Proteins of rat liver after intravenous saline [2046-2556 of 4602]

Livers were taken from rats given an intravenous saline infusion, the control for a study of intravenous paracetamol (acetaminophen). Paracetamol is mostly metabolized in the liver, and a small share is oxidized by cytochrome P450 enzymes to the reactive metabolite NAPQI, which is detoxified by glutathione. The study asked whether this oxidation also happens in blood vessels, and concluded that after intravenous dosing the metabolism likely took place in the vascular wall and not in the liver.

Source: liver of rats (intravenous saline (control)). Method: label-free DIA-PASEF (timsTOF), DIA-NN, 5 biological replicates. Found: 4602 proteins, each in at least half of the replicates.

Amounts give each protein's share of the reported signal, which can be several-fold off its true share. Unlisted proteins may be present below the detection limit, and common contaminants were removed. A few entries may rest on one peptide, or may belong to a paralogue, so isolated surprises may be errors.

* Abca8a; 49 ppm
* Kras – GTPase KRas; 49 ppm
* Pcbp2; 49 ppm
* Pfdn4; 49 ppm
* Adpgk; 48 ppm
* Klc4 – Kinesin light chain 4; 48 ppm
* Sphk2; 48 ppm
* Rps6ka1 – Ribosomal protein S6 kinase alpha-1; 48 ppm
* Dnajb1; 48 ppm
* Spp2 – Secreted phosphoprotein 24; 48 ppm
* Mdp1; 48 ppm
* Fads6; 48 ppm
* Ptcd3; 48 ppm
* Smpd4; 48 ppm
* Bcar1 – Breast cancer anti-estrogen resistance protein 1; 48 ppm, detected in 4 of 5
* Dr1 – Protein Dr1; 48 ppm, detected in 4 of 5
* Chd4; 48 ppm
* Poglut3 – Protein O-glucosyltransferase 3; 48 ppm
* Plpp3 – Phospholipid phosphatase 3; 48 ppm
* Lrrc40; 48 ppm
* Hax1 – HCLS1-associated protein X-1; 48 ppm
* Fubp3; 48 ppm
* Rab9b; 48 ppm, detected in 4 of 5
* Zbtb8os; 48 ppm
* Twf1 – Twinfilin-1; 48 ppm
* Samm50 – Sorting and assembly machinery component 50 homolog; 48 ppm
* Sorbs1 – Sorbin and SH3 domain-containing protein 1; 48 ppm
* Myo9b – Unconventional myosin-IXb; 48 ppm
* Jup – Junction plakoglobin; 48 ppm
* Flii; 47 ppm
* Srrm2; 47 ppm
* Pex16; 47 ppm
* Pfdn5; 47 ppm
* Bpnt2 – Golgi-resident adenosine 3',5'-bisphosphate 3'-phosphatase; 47 ppm
* Serpina6 – Corticosteroid-binding globulin; 47 ppm
* Ppt1 – Palmitoyl-protein thioesterase 1; 47 ppm
* Erlec1; 47 ppm
* Eif2ak2 – Interferon-induced, double-stranded RNA-activated protein kinase; 47 ppm
* Hebp2; 47 ppm
* Sh3bgrl3 – SH3 domain-binding glutamic acid-rich-like protein 3; 47 ppm
* Aldh1a3 – Retinaldehyde dehydrogenase 3; 47 ppm
* Cavin2 – Caveolae-associated protein 2; 47 ppm
* Uvrag; 47 ppm
* Spag9; 47 ppm
* Csnk2b – Casein kinase II subunit beta; 47 ppm
* Snrpd1; 47 ppm
* Rdh10 – Retinol dehydrogenase 10; 47 ppm
* Dync1li1 – Cytoplasmic dynein 1 light intermediate chain 1; 47 ppm
* Rpe; 47 ppm
* Aamp; 46 ppm
* Slc35e1 – Solute carrier family 35 member E1; 46 ppm
* Zfpl1; 46 ppm
* Xrn2; 46 ppm
* Tmod3; 46 ppm
* Grk2 – Beta-adrenergic receptor kinase 1; 46 ppm
* Sgk2 – Serine/threonine-protein kinase Sgk2; 46 ppm
* Paqr9; 46 ppm
* Osbpl11; 46 ppm
* Herc4 – Probable E3 ubiquitin-protein ligase HERC4; 46 ppm
* Rmdn3 – Regulator of microtubule dynamics protein 3; 46 ppm
* Crkl – Crk-like protein; 46 ppm
* Bcam – Basal cell adhesion molecule; 46 ppm
* Nudt9 – ADP-ribose pyrophosphatase, mitochondrial; 46 ppm
* Psme3; 46 ppm
* Hras – GTPase HRas; 46 ppm
* Nectin2; 46 ppm
* Mtnd2; 46 ppm, detected in 4 of 5
* Gga1; 46 ppm
* Dnaja4; 46 ppm, detected in 4 of 5
* Stard13; 46 ppm
* Arfgef2 – Brefeldin A-inhibited guanine nucleotide-exchange protein 2; 46 ppm
* Ggcx – Vitamin K-dependent gamma-carboxylase; 46 ppm
* Emd – Emerin; 46 ppm
* Prpsap1 – Phosphoribosyl pyrophosphate synthase-associated protein 1; 46 ppm
* Rictor; 46 ppm
* F9 – Coagulation factor IX; 46 ppm
* Tm9sf3; 46 ppm
* Ldhb – L-lactate dehydrogenase B chain; 46 ppm
* Vps4a – Vacuolar protein sorting-associated protein 4A; 46 ppm
* Parp10; 46 ppm
* Ap3b1; 46 ppm
* Slmap – Sarcolemmal membrane-associated protein; 46 ppm
* Elmo1; 46 ppm, detected in 4 of 5
* Nt5c2 – Cytosolic purine 5'-nucleotidase; 46 ppm
* Serpinf2; 45 ppm
* Wdr91 – WD repeat-containing protein 91; 45 ppm
* Grb14 – Growth factor receptor-bound protein 14; 45 ppm
* Eefsec; 45 ppm
* Tsfm – Elongation factor Ts, mitochondrial; 45 ppm
* Ccdc91 – Coiled-coil domain-containing protein 91; 45 ppm
* Usp24; 45 ppm
* Asmtl; 45 ppm
* Tjp3; 45 ppm
* Gng10; 45 ppm
* Mipep – Mitochondrial intermediate peptidase; 45 ppm
* Ahsg – Alpha-2-HS-glycoprotein; 45 ppm
* Fcsk; 45 ppm
* Gsta6 – Glutathione S-transferase A6; 45 ppm
* Parp14; 45 ppm
* Cnpy4; 45 ppm
* Tnks1bp1; 45 ppm
* Wdr5 – WD repeat-containing protein 5; 45 ppm
* Atxn2l; 45 ppm
* Dio1 – Type I iodothyronine deiodinase; 45 ppm
* Atp5pf – ATP synthase peripheral stalk subunit F6, mitochondrial; 45 ppm
* Ilkap – Integrin-linked kinase-associated serine/threonine phosphatase 2C; 45 ppm
* Safb – Scaffold attachment factor B1; 45 ppm
* Ciao3 – Cytosolic iron-sulfur assembly component 3; 45 ppm
* Clic1 – Chloride intracellular channel protein 1; 45 ppm
* Gpd2 – Glycerol-3-phosphate dehydrogenase, mitochondrial; 45 ppm
* Pde12 – 2',5'-phosphodiesterase 12; 45 ppm
* Wipi2 – WD repeat domain phosphoinositide-interacting protein 2; 44 ppm
* Lims1; 44 ppm
* Lims2; 44 ppm
* Gmpr2; 44 ppm
* Tpm4 – Tropomyosin alpha-4 chain; 44 ppm
* Snta1; 44 ppm
* Gaa – Lysosomal alpha-glucosidase; 44 ppm
* Rpa1; 44 ppm
* Cul3 – Cullin-3; 44 ppm
* Chchd6 – MICOS complex subunit Mic25; 44 ppm
* Acyp1; 44 ppm
* Nid1 – Nidogen-1; 44 ppm, detected in 4 of 5
* Cyb561d2 – Transmembrane reductase CYB561D2; 44 ppm
* Dysf; 44 ppm
* Mcts1 – Malignant T-cell-amplified sequence 1; 44 ppm
* Ndufaf1; 44 ppm
* Prkacb – cAMP-dependent protein kinase catalytic subunit beta; 44 ppm
* Xpnpep3 – Xaa-Pro aminopeptidase 3; 44 ppm
* Gdpd4; 44 ppm
* Rhod; 44 ppm
* Fyco1; 44 ppm
* Apoo; 44 ppm
* Api5; 44 ppm
* Agfg1 – Arf-GAP domain and FG repeat-containing protein 1; 44 ppm
* Csk – Tyrosine-protein kinase CSK; 44 ppm
* Mapre1 – Microtubule-associated protein RP/EB family member 1; 44 ppm
* Helz2; 44 ppm
* Rab6a – Ras-related protein Rab-6A; 44 ppm
* Slc22a1 – Solute carrier family 22 member 1; 43 ppm
* Ogt – UDP-N-acetylglucosamine--peptide N-acetylglucosaminyltransferase 110 kDa subunit; 43 ppm
* Ccdc25; 43 ppm
* Ogfr – Opioid growth factor receptor; 43 ppm
* Hdhd5; 43 ppm
* Slc38a4 – Sodium-coupled neutral amino acid transporter 4; 43 ppm
* Lsm6; 43 ppm
* Degs1 – Sphingolipid delta(4)-desaturase DES1; 43 ppm, detected in 4 of 5
* Ero1a – ERO1-like protein alpha; 43 ppm
* Pkp2 – Plakophilin-2; 43 ppm
* Naa15; 43 ppm
* Pou2f1 – POU domain, class 2, transcription factor 1; 43 ppm, detected in 4 of 5
* Renbp – N-acylglucosamine 2-epimerase; 43 ppm
* Tomm34 – Mitochondrial import receptor subunit TOM34; 43 ppm
* Stat3 – Signal transducer and activator of transcription 3; 43 ppm
* Sfxn3 – Sideroflexin-3; 43 ppm
* Mrps22; 43 ppm
* Derl1; 43 ppm
* Mpv17 – Mitochondrial inner membrane protein Mpv17; 43 ppm
* Entpd8 – Ectonucleoside triphosphate diphosphohydrolase 8; 43 ppm
* Washc5; 43 ppm
* Pex14 – Peroxisomal membrane protein PEX14; 43 ppm
* Ube2v2 – Ubiquitin-conjugating enzyme E2 variant 2; 43 ppm
* Sec24b; 43 ppm
* Commd6; 43 ppm
* Dnajc13; 43 ppm
* Lcat – Phosphatidylcholine-sterol acyltransferase; 43 ppm
* Cpn2; 42 ppm
* Serping1 – Plasma protease C1 inhibitor; 42 ppm
* Irgm – Immunity-related GTPase family M protein; 42 ppm
* Copz2; 42 ppm
* Mrpl46 – Large ribosomal subunit protein mL46; 42 ppm
* Yipf5 – Protein YIPF5; 42 ppm
* Ap1m1 – AP-1 complex subunit mu-1; 42 ppm
* C1qbp – Complement component 1 Q subcomponent-binding protein, mitochondrial; 42 ppm
* Gsta3 – Glutathione S-transferase alpha-3; 42 ppm
* Emc1; 42 ppm
* Slc33a1 – Acetyl-coenzyme A transporter 1; 42 ppm
* Tomm40 – Mitochondrial import receptor subunit TOM40 homolog; 42 ppm
* Eva1a; 42 ppm
* Itga5; 42 ppm
* Mrpl14 – Large ribosomal subunit protein uL14m; 42 ppm
* Ppp6r3; 42 ppm
* Bnip3; 42 ppm
* Cisd2; 42 ppm
* Lgals9 – Galectin-9; 42 ppm
* ENSRNOG00000061099; 42 ppm
* Lsm12; 42 ppm
* Mov10; 42 ppm
* Abca5 – Cholesterol transporter ABCA5; 42 ppm, detected in 4 of 5
* Aars2 – Alanine--tRNA ligase, mitochondrial; 42 ppm
* Daam1; 42 ppm
* ENSRNOG00000014275; 42 ppm
* Emc8 – ER membrane protein complex subunit 8; 42 ppm
* Endog; 42 ppm
* Brd9; 42 ppm
* Selenoo; 42 ppm
* ENSRNOG00000014946; 42 ppm, detected in 4 of 5
* Cd47 – Leukocyte surface antigen CD47; 42 ppm
* Mpv17l; 42 ppm
* UST4r; 41 ppm, detected in 4 of 5
* Rab21 – Ras-related protein Rab-21; 41 ppm
* Fam98a – Protein FAM98A; 41 ppm
* Farp1 – FERM, ARHGEF and pleckstrin domain-containing protein 1; 41 ppm
* Mmaa; 41 ppm
* Elavl1 – ELAV-like protein 1; 41 ppm
* Vkorc1l1 – Vitamin K epoxide reductase complex subunit 1-like protein 1; 41 ppm
* Mtor – Serine/threonine-protein kinase mTOR; 41 ppm
* F11; 41 ppm
* NEWGENE_1586233; 41 ppm
* Rabl3; 41 ppm
* ENSRNOG00000021437; 41 ppm
* Ctps2 – CTP synthase 2; 41 ppm
* Zfp326; 41 ppm
* Map7; 41 ppm
* Fkbp5; 41 ppm
* Denr; 41 ppm
* Prmt5; 41 ppm
* Ddhd1; 41 ppm
* Nup62 – Nuclear pore glycoprotein p62; 41 ppm
* Spg21 – Maspardin; 41 ppm
* Tsr2; 41 ppm
* Slc26a1 – Sulfate anion transporter 1; 41 ppm
* Esyt2; 41 ppm
* Dhrs3; 41 ppm
* Kif5b – Kinesin-1 heavy chain; 41 ppm
* Uba2; 41 ppm
* Mid1ip1 – Mid1-interacting protein 1; 41 ppm
* Hip1; 40 ppm
* Scn7a – Sodium channel protein type 7 subunit alpha; 40 ppm, detected in 4 of 5
* Akt1s1; 40 ppm
* Uap1; 40 ppm
* Psap – Prosaposin; 40 ppm
* Cpsf7 – Cleavage and polyadenylation specificity factor subunit 7; 40 ppm, detected in 4 of 5
* Fuca1 – Tissue alpha-L-fucosidase; 40 ppm
* Cyp2b1 – Cytochrome P450 2B1; 40 ppm
* LOC100362216; 40 ppm
* Elac2 – Zinc phosphodiesterase ELAC protein 2; 40 ppm
* Cdh2 – Cadherin-2; 40 ppm
* Chp1 – Calcineurin B homologous protein 1; 40 ppm
* Bid – BH3-interacting domain death agonist; 40 ppm
* Macf1 – Microtubule-actin cross-linking factor 1; 40 ppm
* Dynlrb1 – Dynein light chain roadblock-type 1; 40 ppm
* Cstf1 – Cleavage stimulation factor subunit 1; 40 ppm
* Comtd1; 40 ppm
* Arhgap1; 40 ppm
* Keg1 – Glycine N-acyltransferase-like protein Keg1; 40 ppm
* Igg-2a – Ig gamma-2A chain C region; 40 ppm
* Actr10; 40 ppm
* Sf3b1; 40 ppm
* LOC100910130; 40 ppm
* Nsun4; 40 ppm
* Nckap1 – Nck-associated protein 1; 40 ppm
* Trappc1 – Trafficking protein particle complex subunit 1; 40 ppm
* Stx18 – Syntaxin-18; 40 ppm
* Plgrkt – Plasminogen receptor (KT); 39 ppm
* Tm9sf2 – Transmembrane 9 superfamily member 2; 39 ppm
* Mrpl43; 39 ppm, detected in 4 of 5
* Spta1; 39 ppm
* Mrps28; 39 ppm
* Mtmr1; 39 ppm
* Atp6v1c1 – V-type proton ATPase subunit C 1; 39 ppm
* Gatm – Glycine amidinotransferase, mitochondrial; 39 ppm
* ENSRNOG00000046420; 39 ppm
* Vac14 – Protein VAC14 homolog; 39 ppm
* Nrbf2 – Nuclear receptor-binding factor 2; 39 ppm
* Xpo1 – Exportin-1; 39 ppm
* Nudt3 – Diphosphoinositol polyphosphate phosphohydrolase 1; 39 ppm
* Magi2 – Membrane-associated guanylate kinase, WW and PDZ domain-containing protein 2; 39 ppm
* Mapk14 – Mitogen-activated protein kinase 14; 39 ppm
* Trip12 – E3 ubiquitin-protein ligase TRIP12; 39 ppm
* Ccdc9; 39 ppm
* Dcaf11 – DDB1- and CUL4-associated factor 11; 39 ppm
* Cmc1; 39 ppm
* LOC100912026; 39 ppm
* Me3; 39 ppm
* Ktn1; 39 ppm
* Fam3c – Protein FAM3C; 39 ppm
* Eif2b3 – Translation initiation factor eIF2B subunit gamma; 39 ppm
* Add3 – Gamma-adducin; 39 ppm
* Appl1; 39 ppm
* Lclat1; 39 ppm
* Ctif; 39 ppm, detected in 4 of 5
* Pik3r4 – Phosphoinositide 3-kinase regulatory subunit 4; 39 ppm
* Tamm41 – Phosphatidate cytidylyltransferase, mitochondrial; 39 ppm
* Snrpf; 39 ppm
* Lss – Lanosterol synthase; 39 ppm
* Srp9; 39 ppm
* Dgat1 – Diacylglycerol O-acyltransferase 1; 38 ppm, detected in 4 of 5
* Spns1 – Protein spinster homolog 1; 38 ppm
* Mink1 – Misshapen-like kinase 1; 38 ppm
* Nubpl; 38 ppm
* Rbm14; 38 ppm
* Sdf4 – 45 kDa calcium-binding protein; 38 ppm
* Zdhhc5 – Palmitoyltransferase ZDHHC5; 38 ppm
* Rpl13a – Large ribosomal subunit protein uL13; 38 ppm, detected in 4 of 5
* Pi4kb – Phosphatidylinositol 4-kinase beta; 38 ppm
* Efl1; 38 ppm
* Rmnd1; 38 ppm
* Tppp – Tubulin polymerization-promoting protein; 38 ppm
* Lias – Lipoyl synthase, mitochondrial; 38 ppm
* Aifm2; 38 ppm
* Atxn2; 38 ppm
* Znrf2; 38 ppm
* Fn3krp; 38 ppm
* Cers2; 38 ppm
* Focad; 38 ppm
* Rcn2 – Reticulocalbin-2; 38 ppm
* Pspc1 – Paraspeckle component 1; 38 ppm
* Naca; 38 ppm
* Tpk1; 38 ppm
* Timm29; 38 ppm
* Akap2 – A-kinase anchor protein 2; 38 ppm
* Otud6b; 38 ppm
* Lsm14a; 38 ppm
* Scrn3; 38 ppm
* Pithd1; 38 ppm
* Taok3 – Serine/threonine-protein kinase TAO3; 38 ppm
* Eps8l2; 38 ppm
* Tram1 – Translocating chain-associated membrane protein 1; 37 ppm
* Serpinf1; 37 ppm
* Ddx6; 37 ppm
* Cox14 – Cytochrome c oxidase assembly protein COX14; 37 ppm, detected in 4 of 5
* Cops7a; 37 ppm
* Ap3m1 – AP-3 complex subunit mu-1; 37 ppm
* Ube2g2; 37 ppm
* Tgfb1i1 – Transforming growth factor beta-1-induced transcript 1 protein; 37 ppm
* Mbp – Myelin basic protein; 37 ppm, detected in 4 of 5
* Mrpl12; 37 ppm
* Tars2 – Threonine--tRNA ligase, mitochondrial; 37 ppm
* Cpb2 – Carboxypeptidase B2; 37 ppm
* Elp2 – Elongator complex protein 2; 37 ppm
* Smim20 – Small integral membrane protein 20; 37 ppm
* Asah1 – Acid ceramidase; 37 ppm
* Rsu1; 37 ppm
* Mettl27; 37 ppm
* Bax – Apoptosis regulator BAX; 37 ppm
* Erlin1; 37 ppm
* Ttyh2; 37 ppm
* Tiprl – TIP41-like protein; 37 ppm
* Rbpms2 – RNA binding protein, mRNA processing factor 2; 37 ppm
* Ntpcr; 37 ppm
* Arl6ip5 – PRA1 family protein 3; 37 ppm
* Scamp1 – Secretory carrier-associated membrane protein 1; 37 ppm
* Rab9a – Ras-related protein Rab-9A; 37 ppm
* Mob4 – MOB-like protein phocein; 37 ppm
* Arhgap35 – Rho GTPase-activating protein 35; 37 ppm
* Slc30a1 – Proton-coupled zinc antiporter SLC30A1; 37 ppm
* Stau1; 37 ppm
* Plin3; 37 ppm
* C6 – Complement component C6; 37 ppm
* Amdhd2 – N-acetylglucosamine-6-phosphate deacetylase; 37 ppm
* Cyp20a1 – Cytochrome P450 20A1; 37 ppm
* Brk1; 37 ppm
* Pgm5 – Phosphoglucomutase-like protein 5; 37 ppm
* Paip1; 37 ppm
* Commd1; 37 ppm
* Dcps – m7GpppX diphosphatase; 37 ppm
* Dctn3; 37 ppm
* Acin1; 37 ppm
* Reep5 – Receptor expression-enhancing protein 5; 36 ppm
* Clec4f – C-type lectin domain family 4 member F; 36 ppm
* Eif1a – Eukaryotic translation initiation factor 1A; 36 ppm
* Hk1 – Hexokinase-1; 36 ppm
* Xpo7; 36 ppm
* Cybb; 36 ppm
* Exoc4 – Exocyst complex component 4; 36 ppm
* Mrpl17 – Large ribosomal subunit protein bL17m; 36 ppm
* Tom1l2; 36 ppm
* Snx12; 36 ppm
* Sf3a3; 36 ppm
* Dnajc19; 36 ppm
* Anxa7; 36 ppm
* Mrpl45; 36 ppm
* Tpd52l2 – Tumor protein D54; 36 ppm
* Epn1 – Epsin-1; 36 ppm
* Exoc1; 36 ppm
* Srsf6 – Serine/arginine-rich splicing factor 6; 36 ppm
* Slc22a7 – Solute carrier family 22 member 7; 36 ppm
* LOC100911365; 36 ppm
* Eif2d – Eukaryotic translation initiation factor 2D; 36 ppm
* Chordc1 – Cysteine and histidine-rich domain-containing protein 1; 36 ppm
* Lratd2; 36 ppm
* Psmg1; 36 ppm
* Sparc – SPARC; 36 ppm
* Smpdl3a – Cyclic GMP-AMP phosphodiesterase SMPDL3A; 36 ppm
* Hspa13 – Heat shock 70 kDa protein 13; 36 ppm
* Cd44 – CD44 antigen; 36 ppm
* Mtrf1l – Peptide chain release factor 1-like, mitochondrial; 36 ppm
* Smap1; 36 ppm
* Plod3 – Multifunctional procollagen lysine hydroxylase and glycosyltransferase LH3; 36 ppm
* Uchl5; 36 ppm
* Tmem214 – Transmembrane protein 214; 36 ppm
* Tsc2 – Tuberin; 35 ppm
* Tmco1 – Calcium load-activated calcium channel; 35 ppm
* Snrpa1; 35 ppm
* Chac2 – Putative glutathione-specific gamma-glutamylcyclotransferase 2; 35 ppm
* Ube2h; 35 ppm
* Gbf1; 35 ppm
* Celf1 – CUGBP Elav-like family member 1; 35 ppm
* Vamp8 – Vesicle-associated membrane protein 8; 35 ppm
* Nsun2; 35 ppm
* Zfp638; 35 ppm
* Flot2 – Flotillin-2; 35 ppm
* Smdt1; 35 ppm
* Dis3l2; 35 ppm
* Rala – Ras-related protein Ral-A; 35 ppm
* Rpe65 – Retinoid isomerohydrolase; 35 ppm, detected in 3 of 5
* Pgpep1 – Pyroglutamyl-peptidase 1; 35 ppm
* Myd88 – Myeloid differentiation primary response protein MyD88; 35 ppm
* Impdh1 – Inosine-5'-monophosphate dehydrogenase 1; 35 ppm
* Clip1 – CAP-Gly domain-containing linker protein 1; 35 ppm
* Mgat2 – Alpha-1,6-mannosyl-glycoprotein 2-beta-N-acetylglucosaminyltransferase; 35 ppm
* Nup98 – Nuclear pore complex protein Nup98-Nup96; 35 ppm
* Stam; 35 ppm
* Mtch1; 35 ppm
* Cd2bp2; 35 ppm
* Pank4 – 4'-phosphopantetheine phosphatase; 35 ppm
* Cpne1 – Copine-1; 35 ppm
* Vasp; 35 ppm
* Ylpm1 – YLP motif-containing protein 1; 34 ppm
* Mat2b – Methionine adenosyltransferase 2 subunit beta; 34 ppm
* Ehd4; 34 ppm
* Clu – Clusterin; 34 ppm
* F11r – Junctional adhesion molecule A; 34 ppm
* Prkcd – Protein kinase C delta type; 34 ppm
* Naa38; 34 ppm
* Pros1 – Vitamin K-dependent protein S; 34 ppm
* Tmem109 – Voltage-gated monoatomic cation channel TMEM109; 34 ppm
* Marco; 34 ppm
* Snw1; 34 ppm
* Serpinb6a; 34 ppm
* Prkca – Protein kinase C alpha type; 34 ppm
* Acot8 – Acyl-coenzyme A thioesterase 8; 34 ppm
* Skiv2l; 34 ppm
* Mocs1; 34 ppm
* Ca14; 34 ppm
* Pglyrp2; 34 ppm
* Tmem135 – Transmembrane protein 135; 34 ppm
* Exosc4; 34 ppm
* Flad1; 34 ppm
* Lmnb2; 34 ppm
* Casp6 – Caspase-6; 34 ppm
* Lpin1; 34 ppm
* Arf6 – ADP-ribosylation factor 6; 34 ppm
* Arhgap39 – Rho GTPase-activating protein 39; 34 ppm, detected in 4 of 5
* Apoa5 – Apolipoprotein A-V; 34 ppm
* Fxr1 – RNA-binding protein FXR1; 34 ppm
* Chmp2a; 34 ppm
* Nos3 – Nitric oxide synthase 3; 33 ppm
* Mrpl24 – Large ribosomal subunit protein uL24m; 33 ppm
* Pkn1 – Serine/threonine-protein kinase N1; 33 ppm
* Soat2 – Sterol O-acyltransferase 2; 33 ppm
* Mrpl13; 33 ppm
* Utrn – Utrophin; 33 ppm
* Cog1; 33 ppm
* Cog2; 33 ppm
* Cdc5l – Cell division cycle 5-like protein; 33 ppm
* Mrpl37 – Large ribosomal subunit protein mL37; 33 ppm
* Ccar1; 33 ppm
* Arhgef2 – Rho guanine nucleotide exchange factor 2; 33 ppm, detected in 4 of 5
* Tchh; 33 ppm, detected in 4 of 5
* Adam17 – Disintegrin and metalloproteinase domain-containing protein 17; 33 ppm, detected in 4 of 5
* Sh2d4a – SH2 domain-containing protein 4A; 33 ppm
* Nup214; 33 ppm
* Prep – Prolyl endopeptidase; 33 ppm
* Sf3b3; 33 ppm
* Ccdc50 – Coiled-coil domain-containing protein 50; 33 ppm
* Armc1; 33 ppm
* U2surp; 33 ppm
* Metap1d; 33 ppm
* Gtf2i – General transcription factor II-I; 33 ppm
* Fubp1 – Far upstream element-binding protein 1; 33 ppm
* Pla2g12b; 33 ppm
* Serpina10 – Protein Z-dependent protease inhibitor; 33 ppm, detected in 4 of 5
* Tmx2 – Thioredoxin-related transmembrane protein 2; 33 ppm, detected in 4 of 5
* Igbp1 – Immunoglobulin-binding protein 1; 33 ppm
* Lnpk; 33 ppm, detected in 4 of 5
* Rbm25l1; 33 ppm
* Mcrip1 – Mapk-regulated corepressor-interacting protein 1; 33 ppm
* Dhrsx; 33 ppm
* Rbm12; 33 ppm
* Brd4; 33 ppm, detected in 4 of 5
* Sowahc; 33 ppm
* Trappc11; 33 ppm
* Arvcf – Splicing regulator ARVCF; 33 ppm
* Bsdc1; 33 ppm
* Ttll5; 33 ppm, detected in 4 of 5
* Sra1 – Steroid receptor RNA activator 1; 33 ppm
* Pnpla7 – Patatin-like phospholipase domain-containing protein 7; 33 ppm
* Pxn – Paxillin; 32 ppm
* Uox – Uricase; 32 ppm
* Mtfmt – Methionyl-tRNA formyltransferase, mitochondrial; 32 ppm
* Pde3b – cGMP-inhibited 3',5'-cyclic phosphodiesterase 3B; 32 ppm
* Snrnp40; 32 ppm
* Micos10 – MICOS complex subunit Mic10; 32 ppm, detected in 4 of 5
* Vps26b; 32 ppm
* Oxr1 – Oxidation resistance protein 1; 32 ppm
* Trim21; 32 ppm
* Slc15a4 – Solute carrier family 15 member 4; 32 ppm
* Stk16 – Serine/threonine-protein kinase 16; 32 ppm
* Adap2 – Arf-GAP with dual PH domain-containing protein 2; 32 ppm
* Farp2; 32 ppm
* Coq8b – Atypical kinase COQ8B, mitochondrial; 32 ppm
* Sirt3; 32 ppm
* Ghitm – Growth hormone-inducible transmembrane protein; 32 ppm
* Txn2 – Thioredoxin, mitochondrial; 32 ppm
* Rasip1; 32 ppm, detected in 3 of 5
* Xrcc5; 32 ppm
* S100a6 – Protein S100-A6; 32 ppm, detected in 4 of 5
* Rab8a – Ras-related protein Rab-8A; 32 ppm
* Coro1a – Coronin-1A; 32 ppm